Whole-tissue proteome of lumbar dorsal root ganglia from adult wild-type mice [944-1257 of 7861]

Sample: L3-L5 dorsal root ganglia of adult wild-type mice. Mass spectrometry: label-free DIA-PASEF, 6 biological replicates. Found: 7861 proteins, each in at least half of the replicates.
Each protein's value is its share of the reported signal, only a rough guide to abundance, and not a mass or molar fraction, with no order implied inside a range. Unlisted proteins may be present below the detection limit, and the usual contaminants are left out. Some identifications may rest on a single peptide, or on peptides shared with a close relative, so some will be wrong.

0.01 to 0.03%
* Aars1 – Alanine--tRNA ligase, cytoplasmic
* Abat – 4-aminobutyrate aminotransferase, mitochondrial
* Abcf1 – ATP-binding cassette sub-family F member 1
* Acaa1a – 3-ketoacyl-CoA thiolase A, peroxisomal
* Acat2 – Acetyl-CoA acetyltransferase, cytosolic
* Acp1 – Low molecular weight phosphotyrosine protein phosphatase
* Acsbg1 – Long-chain-fatty-acid--CoA ligase ACSBG1
* Actr1b – Beta-centractin
* Adam10 – Disintegrin and metalloproteinase domain-containing protein 10
* Adh5 – Alcohol dehydrogenase class-3
* Aifm1 – Apoptosis-inducing factor 1, mitochondrial
* Aldh18a1 – Delta-1-pyrroline-5-carboxylate synthase
* Aldh1a1/Aldh1a7 – Aldehyde dehydrogenase 1A1
* Alg2 – Alpha-1,3/1,6-mannosyltransferase ALG2
* Amph – Amphiphysin
* Ankrd17 – Ankyrin repeat domain-containing protein 17
* Anp32b – Acidic leucine-rich nuclear phosphoprotein 32 family member B
* Anxa3 – Annexin A3
* Ap1g1 – AP-1 complex subunit gamma-1
* Ap2a2 – AP-2 complex subunit alpha-2
* Ap3d1 – AP-3 complex subunit delta-1
* Apba1/Apba2 – Amyloid-beta A4 precursor protein-binding family A member 1
* Api5 – Apoptosis inhibitor 5
* Apmap – Adipocyte plasma membrane-associated protein
* Arfgap3 – ADP-ribosylation factor GTPase-activating protein 3
* Arl8b – ADP-ribosylation factor-like protein 8B
* Armc10 – Armadillo repeat-containing protein 10
* Arpc2 – Actin-related protein 2/3 complex subunit 2
* Asah1 – Acid ceramidase
* Atic – Bifunctional purine biosynthesis protein ATIC
* Atl1 – Atlastin-1
* Atl3 – Atlastin-3
* Atp1b2 – Sodium/potassium-transporting ATPase subunit beta-2
* Atp6v1c1 – V-type proton ATPase subunit C 1
* Atp6v1h – V-type proton ATPase subunit H
* B2m – Beta-2-microglobulin
* Bcat2 – Branched-chain-amino-acid aminotransferase, mitochondrial
* Bdh1 – D-beta-hydroxybutyrate dehydrogenase, mitochondrial
* Blmh – Bleomycin hydrolase
* Bpnt1 – 3'(2'),5'-bisphosphate nucleotidase 1
* Btf3l4 – Transcription factor BTF3 homolog 4
* Cadps – Calcium-dependent secretion activator 1
* Capn1 – Calpain-1 catalytic subunit
* Cars1 – Cysteine--tRNA ligase, cytoplasmic
* Cavin2 – Caveolae-associated protein 2
* Cavin3 – Caveolae-associated protein 3
* Cbx3 – Chromobox protein homolog 3
* Cd200 – OX-2 membrane glycoprotein
* Cd81 – CD81 antigen
* Cda – Cytidine deaminase
* Cdc37 – Hsp90 co-chaperone Cdc37
* Cfh – Complement factor H
* Chmp4b – Charged multivesicular body protein 4b
* Chordc1 – Cysteine and histidine-rich domain-containing protein 1
* Ckap4 – Cytoskeleton-associated protein 4
* Cldn19 – Claudin-19
* Clip2 – CAP-Gly domain-containing linker protein 2
* Clptm1 – Putative lipid scramblase CLPTM1
* Cltb – Clathrin light chain B
* Cmpk2 – UMP-CMP kinase 2, mitochondrial
* Cnn3 – Calponin-3
* Cog2 – Conserved oligomeric Golgi complex subunit 2
* Col5a2 – Collagen alpha-2(V) chain
* Commd7 – COMM domain-containing protein 7
* Comt – Catechol O-methyltransferase
* Copb1 – Coatomer subunit beta
* Cope – Coatomer subunit epsilon
* Copg1/Copg2 – Coatomer subunit gamma-1
* Cops2 – COP9 signalosome complex subunit 2
* Cops3 – COP9 signalosome complex subunit 3
* Cox6b1 – Cytochrome c oxidase subunit 6B1
* Cox7a2 – Cytochrome c oxidase subunit 7A2, mitochondrial
* Creld1 – Protein disulfide isomerase Creld1
* Csde1 – Cold shock domain-containing protein E1
* Cse1l – Exportin-2
* Csnk1d/Csnk1e – Casein kinase I isoform delta
* Csnk2b – Casein kinase II subunit beta
* Ctnnb1 – Catenin beta-1
* Cyb5r1 – NADH-cytochrome b5 reductase 1
* Dbnl – Drebrin-like protein
* Dctn1 – Dynactin subunit 1
* Ddb1 – DNA damage-binding protein 1
* Decr1 – 2,4-dienoyl-CoA reductase [(3E)-enoyl-CoA-producing], mitochondrial
* Degs1 – Sphingolipid delta(4)-desaturase DES1
* Dhcr7 – 7-dehydrocholesterol reductase
* Dnaja1 – DnaJ homolog subfamily A member 1
* Dusp3 – Dual specificity protein phosphatase 3
* Dync1i1 – Cytoplasmic dynein 1 intermediate chain 1
* Dynll1 – Dynein light chain 1, cytoplasmic
* Dynlrb1 – Dynein light chain roadblock-type 1
* Echdc2 – Enoyl-CoA hydratase domain-containing protein 2, mitochondrial
* Eci1 – Enoyl-CoA delta isomerase 1, mitochondrial
* Eci2 – Enoyl-CoA delta isomerase 2
* Eftud2 – 116 kDa U5 small nuclear ribonucleoprotein component
* Eif2s3x – Eukaryotic translation initiation factor 2 subunit 3, X-linked
* Eif3f – Eukaryotic translation initiation factor 3 subunit F
* Eif3i – Eukaryotic translation initiation factor 3 subunit I
* Eif3j1 – Eukaryotic translation initiation factor 3 subunit J-A
* Eif3k – Eukaryotic translation initiation factor 3 subunit K
* Eif4e – Eukaryotic translation initiation factor 4E
* Eif4h – Eukaryotic translation initiation factor 4H
* Eif5 – Eukaryotic translation initiation factor 5
* Elavl1 – ELAV-like protein 1
* Eloc – Elongin-C
* Emb – Embigin
* Eml1 – Echinoderm microtubule-associated protein-like 1
* Eml2 – Echinoderm microtubule-associated protein-like 2
* Eno3 – Beta-enolase
* Eppk1/Plec – Epiplakin
* Erlin1/Erlin2 – Erlin-1
* Erlin2 – Erlin-2
* Ermp1 – Endoplasmic reticulum metallopeptidase 1
* Erp44 – Endoplasmic reticulum resident protein 44
* Exoc7 – Exocyst complex component 7
* Fabp3 – Fatty acid-binding protein, heart
* FAM120A – Constitutive coactivator of PPAR-gamma-like protein 1
* Fbl – rRNA 2'-O-methyltransferase fibrillarin
* Fkbp1b – Peptidyl-prolyl cis-trans isomerase FKBP1B
* Flot1 – Flotillin-1
* Fn1 – Fibronectin
* Fscn1 – Fascin
* Fstl1 – Follistatin-related protein 1
* Fxyd1 – Phospholemman
* G3bp1 – Ras GTPase-activating protein-binding protein 1
* Gabarapl2 – Gamma-aminobutyric acid receptor-associated protein-like 2
* Gatm – Glycine amidinotransferase, mitochondrial
* Gclm – Glutamate--cysteine ligase regulatory subunit
* Gdap1 – Ganglioside-induced differentiation-associated protein 1
* Gfap – Glial fibrillary acidic protein
* Gfm1 – Elongation factor G, mitochondrial
* Gga3 – ADP-ribosylation factor-binding protein GGA3
* Ghitm – Growth hormone-inducible transmembrane protein
* Gmfb – Glia maturation factor beta
* Gorasp2 – Golgi reassembly-stacking protein 2
* Gpd1l – Glycerol-3-phosphate dehydrogenase 1-like protein
* Gphn – Gephyrin
* Gpm6b – Neuronal membrane glycoprotein M6-b
* Grb2 – Growth factor receptor-bound protein 2
* Gstk1 – Glutathione S-transferase kappa 1
* Gsto1 – Glutathione S-transferase omega-1
* Gyg1 – Glycogenin-1
* H2bu1
* Hagh – Hydroxyacylglutathione hydrolase, mitochondrial
* Hexb – Beta-hexosaminidase subunit beta
* Hibadh – 3-hydroxyisobutyrate dehydrogenase, mitochondrial
* Hm13 – Signal peptide peptidase
* Hmox2 – Heme oxygenase 2
* Hnrnpa0 – Heterogeneous nuclear ribonucleoprotein A0
* Hnrnpdl – Heterogeneous nuclear ribonucleoprotein D-like
* Hnrnph2 – Heterogeneous nuclear ribonucleoprotein H2
* Hnrnpll – Heterogeneous nuclear ribonucleoprotein L-like
* Htt – Huntingtin
* Iars2 – Isoleucine--tRNA ligase, mitochondrial
* Igkc – Immunoglobulin kappa constant
* Ilf3 – Interleukin enhancer-binding factor 3
* Itga7 – Integrin alpha-7
* Khsrp – Far upstream element-binding protein 2
* Kif1a/Kif1b/Kif1c – Kinesin-like protein KIF1A
* Kng1 – Kininogen-1
* Lancl1 – Glutathione S-transferase LANCL1
* Lap3 – Cytosol aminopeptidase
* Lasp1 – LIM and SH3 domain protein 1
* Lgmn – Legumain
* Lima1 – LIM domain and actin-binding protein 1
* Lin7a/Lin7b/Lin7c – Protein lin-7 homolog A
* Lman2 – Vesicular integral-membrane protein VIP36
* Lmnb2 – Lamin-B2
* Lnpep – Leucyl-cystinyl aminopeptidase
* Lrpprc – Leucine-rich PPR motif-containing protein, mitochondrial
* M6pr – Cation-dependent mannose-6-phosphate receptor
* Macf1
* Map2 – Microtubule-associated protein 2
* Map6 – Microtubule-associated protein 6
* Map7d2 – MAP7 domain-containing protein 2
* Mapk15 – Mitogen-activated protein kinase 15
* Mapre1 – Microtubule-associated protein RP/EB family member 1
* Mapre3 – Microtubule-associated protein RP/EB family member 3
* Mtch2 – Mitochondrial carrier homolog 2
* Mvp – Major vault protein
* Myo1d – Unconventional myosin-Id
* Nae1 – NEDD8-activating enzyme E1 regulatory subunit
* Napb – Beta-soluble NSF attachment protein
* Napg – Gamma-soluble NSF attachment protein
* Nav1 – Neuron navigator 1
* Ncald – Neurocalcin-delta
* Ncdn – Neurochondrin
* Nceh1 – Neutral cholesterol ester hydrolase 1
* Ndrg2 – Protein NDRG2
* Ndrg4 – Protein NDRG4
* Ndufa11 – NADH dehydrogenase [ubiquinone] 1 alpha subcomplex subunit 11
* Ndufaf2 – NADH dehydrogenase [ubiquinone] 1 alpha subcomplex assembly factor 2
* Ndufb6 – NADH dehydrogenase [ubiquinone] 1 beta subcomplex subunit 6
* Ndufb8 – NADH dehydrogenase [ubiquinone] 1 beta subcomplex subunit 8, mitochondrial
* Ndufs5 – NADH dehydrogenase [ubiquinone] iron-sulfur protein 5
* Niban2 – Protein Niban 2
* Nmt1 – Glycylpeptide N-tetradecanoyltransferase 1
* Nol3 – Nucleolar protein 3
* Npc1 – NPC intracellular cholesterol transporter 1
* Npepps – Puromycin-sensitive aminopeptidase
* Nptn – Neuroplastin
* Nqo2 – Ribosyldihydronicotinamide dehydrogenase [quinone]
* Nucks1 – Nuclear ubiquitous casein and cyclin-dependent kinase substrate 1
* Nup93 – Nuclear pore complex protein Nup93
* Nutf2 – Nuclear transport factor 2
* Opa1 – Dynamin-like GTPase OPA1, mitochondrial
* Osbpl3 – Oxysterol-binding protein-related protein 3
* Ostf1 – Osteoclast-stimulating factor 1
* Pafah1b2 – Platelet-activating factor acetylhydrolase IB subunit alpha2
* Pak1/Pak2/Pak3 – Serine/threonine-protein kinase PAK 1
* Pals2 – Protein PALS2
* Parva – Alpha-parvin
* Pdcd5 – Programmed cell death protein 5
* Pdhx – Pyruvate dehydrogenase protein X component, mitochondrial
* Pdxdc1 – Pyridoxal-dependent decarboxylase domain-containing protein 1
* Pdxp – Chronophin
* Pea15 – Astrocytic phosphoprotein PEA-15
* Pgp – Glycerol-3-phosphate phosphatase
* Picalm – Phosphatidylinositol-binding clathrin assembly protein
* Pip4k2a – Phosphatidylinositol 5-phosphate 4-kinase type-2 alpha
* Pip5k1c – Phosphatidylinositol 4-phosphate 5-kinase type-1 gamma
* Pld3 – 5'-3' exonuclease PLD3
* Plekha4 – Pleckstrin homology domain-containing family A member 4
* Plxnb1 – Plexin-B1
* Poglut1 – Protein O-glucosyltransferase 1
* Postn – Periostin
* Ppa1 – Inorganic pyrophosphatase
* Ppp1r2 – Protein phosphatase inhibitor 2
* Praf2 – PRA1 family protein 2
* Preb – Guanine nucleotide-exchange factor SEC12
* Prepl – Prolyl endopeptidase-like
* Prkar1a – cAMP-dependent protein kinase type I-alpha regulatory subunit
* Prkcb – Protein kinase C beta type
* Prkra – Interferon-inducible double-stranded RNA-dependent protein kinase activator A
* Prpf19 – Pre-mRNA-processing factor 19
* Psip1 – PC4 and SFRS1-interacting protein
* Psma2 – Proteasome subunit alpha type-2
* Psmb3 – Proteasome subunit beta type-3
* Psmc2 – 26S proteasome regulatory subunit 7
* Psmc6 – 26S proteasome regulatory subunit 10B
* Psmd12 – 26S proteasome non-ATPase regulatory subunit 12
* Psmd13 – 26S proteasome non-ATPase regulatory subunit 13
* Psmd3 – 26S proteasome non-ATPase regulatory subunit 3
* Psmd4 – 26S proteasome non-ATPase regulatory subunit 4
* Psmd6 – 26S proteasome non-ATPase regulatory subunit 6
* Ptk2 – Focal adhesion kinase 1
* Purg – Purine-rich element-binding protein gamma
* Pzp – Pregnancy zone protein
* Qars1 – Glutamine--tRNA ligase
* Rab5b – Ras-related protein Rab-5B
* Rad23b – UV excision repair protein RAD23 homolog B
* Raly – RNA-binding protein Raly
* Rbfox1/Rbfox2/Rbfox3 – RNA binding protein fox-1 homolog 1
* Rhog – Rho-related GTP-binding protein RhoG
* Rnh1 – Ribonuclease inhibitor
* Rpl22l1 – Ribosomal protein eL22-like 1
* Rpl32 – Large ribosomal subunit protein eL32
* Rras/Rras2 – Ras-related protein R-Ras
* Rrbp1 – Ribosome-binding protein 1
* Rsu1 – Ras suppressor protein 1
* RTRAF – RNA transcription, translation and transport factor protein
* S100a13 – Protein S100-A13
* S100a4 – Protein S100-A4
* Samm50 – Sorting and assembly machinery component 50 homolog
* Sccpdh – Saccharopine dehydrogenase-like oxidoreductase
* Scp2 – Sterol carrier protein 2
* Sec61b – Protein transport protein Sec61 subunit beta
* Septin6 – Septin-6
* Set – Protein SET
* Sgcd – Delta-sarcoglycan
* Sh3bgrl – Adapter Sh3bgrl
* Sirt2 – NAD-dependent protein deacetylase sirtuin-2
* Slc25a18/Slc25a22 – Mitochondrial glutamate carrier 2
* Slc25a22 – Mitochondrial glutamate carrier 1
* Snrnp70 – U1 small nuclear ribonucleoprotein 70 kDa
* Sntb1 – Beta-1-syntrophin
* Snx17 – Sorting nexin-17
* Srprb – Signal recognition particle receptor subunit beta
* Srsf6 – Serine/arginine-rich splicing factor 6
* Ssr4 – Translocon-associated protein subunit delta
* Stat3 – Signal transducer and activator of transcription 3
* Stk39 – STE20/SPS1-related proline-alanine-rich protein kinase
* Strap – Serine-threonine kinase receptor-associated protein
* Stx7 – Syntaxin-7
* Sugt1 – Protein SGT1 homolog
* Surf4 – Surfeit locus protein 4
* Susd2 – Sushi domain-containing protein 2
* Tagln3 – Transgelin-3
* Tax1bp3 – Tax1-binding protein 3
* Thop1 – Thimet oligopeptidase
* Tm9sf3 – Transmembrane 9 superfamily member 3
* Tmed2 – Transmembrane emp24 domain-containing protein 2
* Tmed4 – Transmembrane emp24 domain-containing protein 4
* Tmem109 – Voltage-gated monoatomic cation channel TMEM109
* Tmem65 – Transmembrane protein 65
* Tmod2 – Tropomodulin-2
* Tmpo
* Tmsb4x – Thymosin beta-4
* Tom1l2 – TOM1-like protein 2
* Tomm70 – Mitochondrial import receptor subunit TOM70
* Tpm4 – Tropomyosin alpha-4 chain
* Trim28 – Transcription intermediary factor 1-beta
* Ttyh1 – Protein tweety homolog 1
* Txnrd1 – Thioredoxin reductase 1, cytoplasmic
* Ube2l3 – Ubiquitin-conjugating enzyme E2 L3
* Ube2m – NEDD8-conjugating enzyme Ubc12
* Ube2o – (E3-independent) E2 ubiquitin-conjugating enzyme UBE2O
* Ufsp2 – Ufm1-specific protease 2
* Ugp2 – UTP--glucose-1-phosphate uridylyltransferase
* Vamp4 – Vesicle-associated membrane protein 4
* Vps26a – Vacuolar protein sorting-associated protein 26A
* Vps29 – Vacuolar protein sorting-associated protein 29
* Vwa8 – von Willebrand factor A domain-containing protein 8
* Ythdf1/Ythdf2/Ythdf3 – YTH domain-containing family protein 1
* Zdhhc17 – Palmitoyltransferase ZDHHC17